Title: Fam91a1 (Protein FAM91A1), Mus musculus

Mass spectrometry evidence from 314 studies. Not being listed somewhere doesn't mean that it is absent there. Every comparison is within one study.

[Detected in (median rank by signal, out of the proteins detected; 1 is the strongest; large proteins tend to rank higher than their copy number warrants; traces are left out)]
peritoneal fluid	rank 110 of 160 (1 study)
lung fibroblasts	rank 1300 of 7100 (1 study)
iKras PDAC cells	rank 1300 of 5100 (1 study)
B16-F10 cells	rank 1600 of 7400 (1 study)
B16 cells	rank 1400 of 5600 (1 study)
Hepa 1-6 cells	rank 1700 of 7800 (1 study)
cancer-associated fibroblasts	rank 1600 of 5500 (1 study)
mini-oocytes	rank 1800 of 6000 (1 study)
Neuro-2a cells	rank 2000 of 7200 (2 studies, 1700 to 2400)
midbrain	rank 1800 of 5100 (1 study)
MH22a cells	rank 2000 of 6300 (1 study)
spermatogonia	rank 1900 of 5900 (2 studies, 1800 to 2000)
calvarial osteoblasts	rank 1800 of 4800 (1 study)
LLC cells	rank 1900 of 5500 (1 study)
pericytes	rank 1800 of 5000 (1 study)
spermatocytes	rank 2200 of 7000 (1 study)
NSC-34 cells	rank 2200 of 6300 (1 study)
cortical astrocytes	rank 2300 of 6500 (1 study)
pancreatic islets	rank 2400 of 7200 (4 studies, 2100 to 2700)
AML12 cells	rank 2200 of 5800 (2 studies, 1500 to 2900)
cultured microglia	rank 2500 of 7000 (1 study)
striatum	rank 2500 of 7200 (4 studies, 1700 to 4500)
glomeruli	rank 3000 of 9700 (1 study)
embryonic fibroblasts	rank 2500 of 6400 (18 studies, middle half 2100 to 2800)
pelvis	rank 2400 of 6100 (1 study)
microglia	rank 2400 of 6100 (8 studies, middle half 1900 to 2600)
C2C12 cells	rank 2400 of 6100 (2 studies, 1600 to 3200)
femur	rank 2500 of 6200 (1 study)
bEnd.3 cells	rank 2300 of 5300 (2 studies, 2200 to 2300)
gastric epithelial cells	rank 2100 of 4400 (1 study)
MII oocytes	rank 2300 of 5200 (2 studies, 1800 to 2800)
liver sinusoidal endothelial cells	rank 2600 of 6500 (1 study)
late 2-cell embryo	rank 2300 of 5200 (2 studies, 1900 to 2700)
liver endothelial cells	rank 2000 of 4100 (1 study)
lung adenocarcinoma cells	rank 2400 of 5500 (1 study)
thalamus	rank 3100 of 8800 (1 study)
reprogrammed hepatocytes	rank 2000 of 3800 (1 study)
late 1-cell embryo	rank 2400 of 5200 (2 studies, 1900 to 2900)
bone marrow inflammatory monocytes	rank 2700 of 6700 (1 study)
granulosa cells	rank 1900 of 3200 (1 study)
nucleus pulposus	rank 2200 of 4300 (1 study)
subcutaneous adipose tissue	rank 3100 of 8700 (1 study)
forearm bone	rank 2700 of 6400 (1 study)
alveolar macrophages	rank 2200 of 4000 (1 study)
oocytes	rank 2100 of 3600 (4 studies, 840 to 2500)
fibroblasts	rank 2800 of 6400 (2 studies, 2300 to 3200)
N9 microglia	rank 2800 of 6300 (1 study)
primary myoblasts	rank 2700 of 6000 (1 study)
visceral adipose tissue	rank 3300 of 8700 (1 study)
round spermatids	rank 2800 of 6100 (2 studies, 2500 to 3100)
embryo head	rank 3000 of 7400 (1 study)
bone marrow-derived macrophages	rank 2800 of 6300 (6 studies, 2400 to 3400)
podocytes	rank 3100 of 7400 (1 study)
IMG microglial cells	rank 3200 of 7700 (2 studies, 2800 to 3700)
ML-1 cells	rank 3100 of 7000 (1 study)
peritoneal macrophages	rank 3000 of 6800 (1 study)
kidney medullary cells	rank 2400 of 4200 (1 study)
stomach	rank 3200 of 7700 (3 studies, 3100 to 4300)
muscle stem cells	rank 2800 of 5900 (2 studies, 2600 to 3100)
CD8+ T cells	rank 3200 of 7700 (3 studies, 3000 to 4500)
prefrontal cortex	rank 2900 of 6200 (3 studies, 2800 to 3600)
testis	rank 3100 of 7200 (5 studies, 2300 to 3700)
small cell lung cancer cells	rank 2800 of 5700 (1 study)
Th17 cells	rank 2900 of 6000 (1 study)
NIH-3T3 cells	rank 2700 of 5300 (6 studies, 2300 to 3600)
sciatic nerve	rank 3000 of 6400 (5 studies, 2200 to 3700)
mast cells	rank 3100 of 6600 (1 study)
tenocytes	rank 3000 of 6200 (1 study)
skin fibroblasts	rank 2800 of 5400 (1 study)
astrocytes	rank 3100 of 6800 (2 studies, 2900 to 3400)
preosteoclasts	rank 2800 of 5600 (1 study)
cerebellum	rank 3200 of 6900 (3 studies, 2500 to 3700)
NCU10K cells	rank 2300 of 3600 (1 study)
lung	rank 3100 of 6600 (11 studies, middle half 2400 to 3900)
posterior presomitic mesoderm	rank 3300 of 7400 (1 study)
thoracic aorta	rank 3500 of 7900 (1 study)
pancreatic cancer organoids	rank 2800 of 5100 (1 study)
MEF cells	rank 2800 of 5100 (1 study)
dorsal root ganglion	rank 3700 of 8800 (2 studies, 3200 to 4100)
spinal cord macrophages	rank 3600 of 8400 (1 study)
alveolar type 2 cells	rank 2400 of 3700 (1 study)
anterior presomitic mesoderm	rank 3400 of 7500 (1 study)
pancreas	rank 3400 of 7400 (2 studies, 3300 to 3500)
hypothalamus	rank 3300 of 7100 (3 studies, 3000 to 4700)
muscle	rank 2400 of 3500 (1 study)
embryo	rank 2900 of 5400 (2 studies, 2200 to 3600)
full-grown oocytes	rank 2600 of 4200 (1 study)
hepatoma cells	rank 3700 of 8600 (1 study)
somites	rank 3500 of 7500 (1 study)
gonadal white adipocytes	rank 3600 of 7600 (1 study)
submandibular gland	rank 2500 of 3900 (1 study)
gastruloids	rank 2900 of 5000 (1 study)
lung tumor	rank 2900 of 5000 (2 studies, 2500 to 3400)
hippocampus	rank 3200 of 5800 (15 studies, middle half 2800 to 3600)
kidney glomerulus	rank 3900 of 8800 (1 study)
macrophages	rank 3100 of 5500 (2 studies, 2900 to 3300)
liver	rank 3200 of 6000 (35 studies, middle half 2800 to 3700)
Hoxb8-derived macrophages	rank 3000 of 5100 (2 studies, 2900 to 3100)
pancreatic cancer cells	rank 3500 of 7100 (1 study)
KPK cells	rank 2500 of 3700 (1 study)
MIN6 cells	rank 3800 of 8300 (1 study)
epididymal white adipose tissue	rank 3100 of 5500 (4 studies, 2600 to 4100)
spleen	rank 3900 of 8300 (5 studies, 1800 to 5700)
sublingual gland	rank 2600 of 3900 (1 study)
gonadal adipose tissue	rank 3400 of 6400 (1 study)
embryonic stem cells	rank 3100 of 5300 (11 studies, middle half 2700 to 3300)
brain	rank 3400 of 6100 (23 studies, middle half 2500 to 3900)
cerebral cortex	rank 3600 of 7000 (4 studies, 3600 to 3800)
neocortex	rank 3100 of 5100 (1 study)
cortical neurons	rank 3300 of 5500 (6 studies, 2200 to 4200)
cardiac outflow tract	rank 3500 of 6200 (1 study)
immortalized bone marrow-derived macrophages	rank 3200 of 5400 (2 studies, 2900 to 3600)
forebrain	rank 3900 of 7600 (1 study)
CLU177 cells	rank 2900 of 4100 (1 study)
brain endothelial cells	rank 3600 of 6400 (2 studies, 3500 to 3700)
kidney	rank 3500 of 6000 (13 studies, middle half 3300 to 3900)
MutuDC cells	rank 3700 of 6400 (1 study)
intestinal epithelial cells	rank 4000 of 7300 (1 study)
hippocampal neurons	rank 4000 of 7300 (2 studies, 3700 to 4300)
LM3 cells	rank 3600 of 5800 (1 study)
mIMCD-3 cells	rank 3400 of 5100 (2 studies, 3000 to 3700)
subcutaneous white adipose tissue	rank 3700 of 6100 (3 studies, 3100 to 4700)
blood progenitor cells	rank 4300 of 8300 (1 study)
BMA3.1A7 cells	rank 3600 of 5500 (1 study)
thymus	rank 4300 of 8000 (1 study)
colon epithelial cells	rank 4000 of 6800 (3 studies, 2400 to 4300)
BV-2 cells	rank 3800 of 6200 (3 studies, 3700 to 3800)
nucleus accumbens	rank 3600 of 5400 (1 study)
retina	rank 3800 of 6100 (3 studies, 2300 to 4000)
colon	rank 4400 of 8200 (4 studies, 1900 to 5200)
brown adipose tissue	rank 4100 of 7000 (2 studies, 4100 to 4200)
embryonic cerebral cortex	rank 3900 of 6200 (2 studies, 3700 to 4100)
hepatocytes	rank 4200 of 7100 (2 studies, 4000 to 4400)
AML cells	rank 3700 of 5600 (1 study)
glomerulus	rank 4200 of 7200 (2 studies, 4100 to 4400)
RAW264.7 cells	rank 3600 of 5300 (3 studies, 2900 to 3800)
J774A.1 cells	rank 3900 of 5900 (1 study)
T cells	rank 4400 of 7400 (1 study)
primary neurons	rank 4900 of 9200 (1 study)
adipose tissue	rank 4100 of 6500 (1 study)
large intestine	rank 4400 of 7300 (1 study)
ovary	rank 4300 of 6900 (2 studies, 3500 to 5000)
cytotoxic T cells	rank 4300 of 6700 (2 studies, 3900 to 4600)
head	rank 4000 of 5800 (1 study)
blood myeloid cells	rank 4100 of 6000 (1 study)
Th2 cells	rank 4500 of 7100 (1 study)
spinal cord stem cell cultures	rank 4800 of 7700 (1 study)
kidney tubules	rank 4500 of 6600 (1 study)
intestine	rank 5000 of 8000 (1 study)
B cells	rank 4700 of 7000 (2 studies, 4400 to 4900)
pluripotent stem cells	rank 4800 of 7000 (1 study)
small intestine	rank 4800 of 6900 (1 study)

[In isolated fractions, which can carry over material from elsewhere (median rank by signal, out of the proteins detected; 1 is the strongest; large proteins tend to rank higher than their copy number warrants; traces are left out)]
retina, membranes	rank 690 of 4200 (1 study)
J774 macrophages, light membranes	rank 630 of 3100 (1 study)
lung, nuclear extract	rank 1600 of 7400 (1 study)
small intestinal epithelial cells, cytosol	rank 1300 of 4900 (1 study)
mesothelial cells, membranes	rank 1700 of 6000 (1 study)

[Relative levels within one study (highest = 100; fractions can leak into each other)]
cultured microglia 100, microglia 95, BV-2 cells 42
fractions of neural stem cells: cytosol 100, whole 70, nucleus 37
fractions of 4T1 cells: large extracellular vesicles 100, small extracellular vesicles 78, blebbisomes 62, 2800 g pellet 58, down to motile vesicles 26

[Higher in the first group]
TLR9 ligand added vs none, in wild-type B cells stimulated with anti-IgM and anti-CD40 [splenic CD23+ B cells from mice, purified and stimulated in vitro]: 1.4-fold (n=4)
TLR9 ligand added vs none, in Rock1 knockout B cells stimulated with anti-IgM and anti-CD40 [splenic CD23+ B cells from mice, purified and stimulated in vitro]: 1.4-fold (n=4)
differentiated (Wnt inhibition, IWP-2) vs crypt-like (Wnt stimulation, CHIR99021) [mini-gut organoids grown in Matrigel from mouse Lgr5+ intestinal stem cells]: 1.5-fold (n=3)
HPRT1 DsiRNA lipid nanoparticles vs no lipid nanoparticles, LDLR knockout [liver of mice]: 4.8-fold (n=3)
hepatocyte-specific Atg7 knockout vs control [cytoplasmic fraction of livers from 3-month-old C57BL/6 mice]: 1.8-fold
hepatocyte Atg7 knockout with p62 S351A vs control [cytoplasmic fraction of livers from 3-month-old C57BL/6 mice]: 1.7-fold
4F mini-oocytes (day 21) vs in vivo fully grown oocytes [oocyte-like cells (mini-oocytes) induced in culture from mouse embryonic stem cells vs fully grown oocytes collected from ovaries of mice]: 2.8-fold (n=3)

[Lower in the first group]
LPS and IL-4 (24 h) vs naive [CD19+ B cells sorted from lymph nodes of adult C57BL/6 mice]: 1.7-fold (n=3)
Clpp knockout plus Lonp1 knockdown vs control [immortalized mouse embryonic fibroblasts]: 1.5-fold (n=3)
p62 T352A knock-in vs p62 wild type, both with hepatocyte Atg7 knockout [cytoplasmic fraction of livers from 3-month-old C57BL/6 mice]: 1.6-fold
osmotic stress (sucrose 450 mosm/L, 24 h) vs control medium, both mock transfected [mouse embryonic fibroblast (MEF) cells]: 2.7-fold (n=5)
postnatal day 5 vs day 2 [oocytes isolated from mouse ovaries]: 1.6-fold (n=6)
dietary restriction vs ad libitum feeding [small intestinal crypts of young mice]: 1.9-fold (n=4)
fluvastatin pre-treatment vs none, both LPS + IL-4 in cholesterol-free medium [splenic B cells from adult C57BL/6J mice]: 2.5-fold (n=4)

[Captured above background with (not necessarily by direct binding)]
BirA*-LPP proximity labelling vs BirA* alone [streptavidin pull-downs of biotinylated proteins from mouse im-PSC-C2 pancreatic fibroblasts]: quantified only in LPP bait (n=3)
BirA*-p130Cas proximity labelling vs BirA* alone [streptavidin pull-downs of biotinylated proteins from mouse im-PSC-C2 pancreatic fibroblasts]: quantified only in p130Cas bait (n=3)
BMAL1 pull-down vs IgG control, ZT7 [chromatin immunoprecipitates from formaldehyde-crosslinked liver of C57BL/6N mice]: quantified only in BMAL1 ZT7 (n=4)

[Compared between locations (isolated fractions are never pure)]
MoVes vs small EVs [extracellular vesicles from mouse 4T1 breast cancer cells]: 2.7-fold lower (n=3)
MoVes vs large EVs [extracellular vesicles from mouse 4T1 breast cancer cells]: 4.5-fold lower (n=3)
nucleus vs whole cell input [mouse neural stem cells]: 1.9-fold lower (n=4)
nucleus vs cytosol [mouse neural stem cells]: 2.8-fold lower (n=4)

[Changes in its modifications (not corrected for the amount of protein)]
S332 phosphorylation (Q3UVG3): human ULK1 re-expression vs vector control, both starved in HBSS [ULK1/ULK2 double knockout mouse embryonic fibroblasts]: 18-fold higher (n=5)
S332 phosphorylation (Q3UVG3): etoposide (0.5 µM, 4 h) vs untreated [mouse embryonic stem cells grown in SILAC medium]: 2.3-fold higher (n=2)
S671 phosphorylation (Q3UVG3): insulin stimulation vs no insulin, both untreated [3T3-L1 adipocytes differentiated in culture from fibroblasts]: 1.8-fold higher (n=4)
S671 phosphorylation (Q3UVG3): insulin (100 nM, 10 min) vs no insulin, in antimycin A-treated cells [mouse 3T3-L1 adipocytes differentiated in culture]: 1.9-fold higher (n=4)
S671 phosphorylation (Q3UVG3): chronic insulin vs untreated, both insulin-stimulated [mouse 3T3-L1 adipocytes differentiated in culture]: 1.8-fold lower (n=4)
S671 phosphorylation (Q3UVG3): dexamethasone vs untreated, both insulin-stimulated [mouse 3T3-L1 adipocytes differentiated in culture]: 2-fold lower (n=4)
S671 phosphorylation (Q3UVG3): dexamethasone vs untreated, both unstimulated [mouse 3T3-L1 adipocytes differentiated in culture]: 2-fold lower (n=4)
S671 phosphorylation (Q3UVG3): JAK2 V617F vs wild-type JAK2, both untreated [mouse Ba/F3 pro-B cells expressing JAK2]: 2.7-fold lower (n=4)
S671 phosphorylation (Q3UVG3): 4OHT induction of cRAF-ErT2 (2 h) vs non-induced, both with DMSO [Erk1-knockout, Erk2-null mouse embryonic stem cells expressing analogue-sensitive Erk2 Q103A and inducible cRAF-ErT2]: 2.3-fold higher (n=3)
S671 phosphorylation (Q3UVG3): pilocarpine-induced status epilepticus vs mock treatment, both 4 h after, diazepam given to both [hippocampus of adult male C57BL/6N mice]: 1.4-fold higher (n=4)
S674 phosphorylation (Q3UVG3): 4OHT induction of cRAF-ErT2 (2 h) vs non-induced, both with DMSO [Erk1-knockout, Erk2-null mouse embryonic stem cells expressing analogue-sensitive Erk2 Q103A and inducible cRAF-ErT2]: 2.2-fold higher (n=3)